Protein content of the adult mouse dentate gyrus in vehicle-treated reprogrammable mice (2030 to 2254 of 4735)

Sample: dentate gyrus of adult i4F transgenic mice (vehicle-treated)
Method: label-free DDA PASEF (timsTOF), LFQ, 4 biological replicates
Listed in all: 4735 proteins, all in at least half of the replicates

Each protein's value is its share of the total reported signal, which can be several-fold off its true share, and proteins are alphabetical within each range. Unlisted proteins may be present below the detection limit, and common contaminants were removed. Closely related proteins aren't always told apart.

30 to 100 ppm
Abcb10
Abhd16a
Acp6
Actl6b
Adcy1
Ado
Agfg2
Anxa2
Apoa2
Arhgap23
Arhgap35
Arhgap5
Arpp21
Asrgl1
Atat1
Atg16l1
Atg7
Babam2
Btbd8
C4b
Camk2n1
Ccdc127
Ccdc22
Cdh9
Cdk5r2
Cdkn1b
Cep170b
Chl1
Chm
Chmp6
Ciapin1
Clstn3
Clta
Clu
Copg2
Cpne2
Cpsf7
Crocc
Csnk1a1
Ctsz
Dap3
Dcakd
Ddx46
Dennd5b
Diaph1
Dnajb2
Dock9
Dsp
Dtd1
Echs1
Ecsit
Eea1
Eif2a
Eif4h
Enoph1
Erh
Etf1
Exoc2
Exoc6b
FAM120A
Fcsk
Fermt2
Fis1
Fkbp5
Fry
G3bp2
Gabbr1
Gabra4
Gde1
Gfra1
Gnal
Gpc5
Grm1
Grm5
Gsto1
Gstz1
H4c1
Hdac6
Hnrnph3
Hsd3b3/Hsd3b2/Hsd3b6/…
Hspa13
Hspb1
Iars1
Ighg2b
Ipo4
Iqsec3
Isca1
Itih4
Ivd
Kalrn
Kcnd3
Kiaa1671
Kif13b
Kif2a
Lingo2
Lrfn1
Lrrc73
Lypla2
Map7
Mapk10
Mars1
Matn4
Mob4
Mogs
Mpp1
Mrpl46
Mrps18b
Mta1
Mta2
Nav3
Ncln
Ngef
Nop56
Nop58
Nrxn1
Nrxn3
Nup133
Nup205
Nup98
Ocrl
Pabpc4
Pakap
Palmd
Pcbp3
Pcdh19
Pcdh9
Pdap1
Pdlim5
Pdpr
Pdxdc1
Pebp1
Phaf1
Plxna1
Podxl2
Poldip2
Poldip3
Ppfia4
Ppih
Ppm1g
Ppp1ca
Ppp1r12c
Ppp1r13b
Ppp2r5b
Prelid3a
Prkaca
Prrt2
Psip1
Psmd3
Ptpn23
Ptprn2
Pygm
Pzp
Rab27b
Ralgapa1
Rap1gap2
Raph1
Rasa1
Rbfox3
Rbmxl1/Rbmx
Rcc2
Rhot1
Rims2
Rnf11
Rnf141
Rnf214
Robo2
Rprd1b
S100a13
Sarm1
Sec23ip
Sema4f
Sephs1
Serpina1b
Setd3
Sf3b2
Sf3b3
Sh2b1
Sh2d5
Shoc2
Sirt5
Slc32a1
Slc6a4
Slc7a5
Slc9a1
Smc1a
Sowahc
Spata13
Spg7
Sphk2
Sptbn4
Srgap2
Stam
Stk11
Stx8
Supt4h1b/Supt4h1a
Svop
Syn3
Tbc1d15
Tbcel
Tenm2
Thop1
Tigar
Timm17b
Tmem11
Tmem121b
Tmem132e
Tomm40l
Tomm6
Trim46
Tsnax
Ttc9b
Ube2k
Ubqln1
Ufd1
Vamp3
Vma22
Vps18
Vps4b
Vps53
Vti1b
Washc5
Wdr91
Yme1l1
Zdhhc5
Zzef1